== Proteome of formalin-fixed fibrous dysplasia lesions from human maxillofacial bone [1-189 of 569] ==

Fibrous dysplasia is a benign fibro-osseous lesion in which normal bone is replaced by cellular fibrous tissue containing irregular trabeculae of woven bone. It arises from activating mutations in GNAS that affect bone-forming stromal cells. These samples are archival formalin-fixed, paraffin-embedded surgical specimens from jaw and facial bone lesions, from which proteins were extracted after deparaffinization.

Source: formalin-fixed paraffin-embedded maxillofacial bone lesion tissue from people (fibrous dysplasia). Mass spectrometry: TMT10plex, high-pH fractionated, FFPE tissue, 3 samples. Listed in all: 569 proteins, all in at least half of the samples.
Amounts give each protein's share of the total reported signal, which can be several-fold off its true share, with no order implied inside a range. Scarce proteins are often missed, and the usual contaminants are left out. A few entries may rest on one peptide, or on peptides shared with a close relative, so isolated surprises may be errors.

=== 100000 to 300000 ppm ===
- COL1A1

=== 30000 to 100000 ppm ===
- ALB
- COL1A2
- HBB
- VIM

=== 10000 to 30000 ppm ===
- AHNAK
- COL12A1
- COL6A3
- FGA
- FLNA
- HBA1
- LUM
- POSTN

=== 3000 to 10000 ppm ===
- ACTN4
- AHSG
- ANXA2
- ANXA5
- APOA1
- ASPN
- BGN
- C3
- COL14A1
- COL3A1
- COL6A1
- COL6A2
- DCN
- ENO1
- FGB
- FGG
- FLNB
- GSN
- H4C1
- HP
- IGHA1
- IGHG2
- IGKC
- LGALS1
- LMNA
- OGN
- P4HB
- PFN1
- PGK1
- PKM
- PPIA
- PRDX2
- SERPINA1
- SERPINF1
- SERPINH1
- TF
- TNC
- TPM4
- TUBB

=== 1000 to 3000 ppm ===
- A2M
- ALDOA
- ALPL
- ANXA1
- ANXA6
- APOA2
- ATP5F1A
- ATP5F1B
- CALD1
- CALM3
- CALR
- CFB
- CHAD
- CKAP4
- CKB
- CLIC1
- COL5A2
- CTSD
- DPYSL2
- EEF2
- F2
- FBN1
- FN1
- FTL
- GANAB
- GAPDH
- GC
- H1-0
- HINT1
- HNRNPA1
- HNRNPA2B1
- HNRNPC
- HNRNPD
- HNRNPK
- HSP90AB1
- HSP90B1
- HSPA1B
- HSPA5
- HSPA8
- HSPB1
- HSPG2
- IGF2
- IGFBP5
- IGHG3
- ITIH1
- ITIH4
- KNG1
- LDHB
- LGALS3
- LGALS3BP
- LRP1
- MAP4
- MDH2
- MSN
- MYH9
- MYL6
- NCL
- OLFML3
- OMD
- ORM2
- PDIA3
- PEBP1
- PLEC
- PLS3
- PPIB
- PRDX1
- PRDX5
- PRDX6
- PRELP
- RAB11B
- RCN3
- S100A11
- S100A4
- S100A6
- SEPTIN2
- SEPTIN9
- SERPINA3
- SERPINC1
- SLC4A1
- SOD2
- SPP1
- TAGLN
- TAGLN2
- TALDO1
- TGFBI
- THBS1
- TLN1
- TMSB10
- TNN
- TPI1
- TXNDC5
- UBA1
- VCAN
- VCL
- VTN
- YWHAG
- YWHAZ

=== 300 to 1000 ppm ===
- A1BG
- AK1
- APOA4
- APOC1
- ARPC4
- ATP5F1D
- CCT2
- CLU
- COL11A1
- COTL1
- EMILIN1
- FBLN1
- FUBP1
- GSTP1
- HBD
- HNRNPU
- HPX
- HSPE1
- LASP1
- LDHA
- P3H1
- PCBP1
- PCOLCE
- PDIA6
- PSAP
- PTMS
- RACK1
- RAN
- RPL12
- RPN1
- RPS12
- RPS2
- RPSA
- S100A10
- SAA4
- SH3BGRL
- SOD1
- TMSB4X
- TXN
- WDR1

Type I collagen chains lead the list, joined by collagens VI, XII and XIV and by small leucine-rich proteoglycans such as lumican, decorin, asporin and mimecan, together with periostin and tenascin, which fits a fibrous, bone-forming stroma. Albumin, haemoglobin, fibrinogen chains and immunoglobulins rank highly because these lesions are vascularized and hold blood and plasma. Formalin fixation and paraffin embedding can reduce the recovery of some proteins compared with fresh tissue.